4-coumarate--CoA ligase-like 9 (LOC100804044), Glycine max

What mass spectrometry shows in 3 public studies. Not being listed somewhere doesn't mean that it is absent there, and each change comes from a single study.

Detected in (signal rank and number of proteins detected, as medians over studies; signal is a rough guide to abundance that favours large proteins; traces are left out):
- alternative protein food: no. 1500 of 4300 (1 study)
- leaf: no. 2700 of 7200 (1 study)
- root: no. 2800 of 5500 (1 study)